## YSP3 Subtilisin-like protease 3, Saccharomyces cerevisiae

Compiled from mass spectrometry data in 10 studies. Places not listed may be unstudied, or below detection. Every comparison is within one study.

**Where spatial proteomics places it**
- vacuole | yeast cells

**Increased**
- tunicamycin (4 h) vs untreated [wild-type Saccharomyces cerevisiae cells grown in SCD medium]: quantified only in WT tunicamycin 4 h (n=4)
- nitrogen limitation (C/N 30) vs carbon limitation [Saccharomyces cerevisiae chemostat cultures at dilution rate 0.2 per hour]: 8.3× (n=2)
- nitrogen limitation (C/N 50) vs carbon limitation [Saccharomyces cerevisiae chemostat cultures at dilution rate 0.2 per hour]: 11× (n=2)
- nitrogen limitation (C/N 115) vs carbon limitation [Saccharomyces cerevisiae chemostat cultures at dilution rate 0.2 per hour]: 12× (n=2)
- 10 h vs 0 h in sporulation medium [diploid SK1 budding yeast cells]: 1.7× (n=3)
- 2 h glycerol at 37°C vs glucose, wild type [Saccharomyces cerevisiae BY4741 cells]: 2.3× (n=4)
- desiccated and rehydrated soluble fraction vs total lysate [clarified lysate of Saccharomyces cerevisiae BY4742 cells from log-phase culture]: 2.1× (n=3)
- 2 ug/ml tunicamycin (3 h) vs untreated [whole-cell homogenate of Saccharomyces cerevisiae (strain SSY122) cells grown in SCD medium]: quantified only in tunicamycin (n=3)
- prior heat shock vs no heat shock, 1 h glucose starvation [haploid Saccharomyces cerevisiae cells grown in SCD medium]: 4× (n=4)
- prior heat shock vs no heat shock, 20 h glucose starvation [haploid Saccharomyces cerevisiae cells grown in SCD medium]: 3.5× (n=4)
- prior heat shock vs no heat shock, 1 h glucose starvation with antimycin A [haploid Saccharomyces cerevisiae cells grown in SCD medium]: 1.9× (n=4)

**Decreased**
- 2 h recovery vs YPE growth, wild type [Saccharomyces cerevisiae cells]: 2.1× (n=3)
- spe1 deletion vs wild type, both under 6 h nitrogen starvation [Saccharomyces cerevisiae BY4741 yeast cells]: 2.1× (n=4)
- PMR1 deletion vs wild type [Saccharomyces cerevisiae cells grown on synthetic minimal glucose medium for 24 h]: 1.5× (n=3)